== Streptomyces coelicolor SCO5166, RNA helicase ==

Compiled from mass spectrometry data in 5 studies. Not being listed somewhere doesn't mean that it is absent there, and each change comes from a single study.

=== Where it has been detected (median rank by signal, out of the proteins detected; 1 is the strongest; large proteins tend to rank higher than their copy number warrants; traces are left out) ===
cultured cells: rank 710 of 1900 (4 studies, 440 to 1200)

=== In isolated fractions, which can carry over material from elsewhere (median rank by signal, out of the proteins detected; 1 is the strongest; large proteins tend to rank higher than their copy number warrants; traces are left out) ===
cultured cells, 70S ribosome fraction: rank 100 of 390 (1 study)

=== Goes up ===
Streptomyces coelicolor colonies grown on SFM agar; strain 2H1A vs wild type: 3x (n=3)
Streptomyces coelicolor colonies grown on SFM agar; strain 2H1I vs wild type: 2.3x (n=3)
Streptomyces coelicolor colonies grown on SFM agar; strain 8H1B vs wild type: 3.2x (n=3)
Streptomyces coelicolor colonies grown on SFM agar; strain 9H1A vs wild type: 2.9x (n=3)
Streptomyces coelicolor colonies grown on SFM agar; strain 9H1B vs wild type: 2.8x (n=3)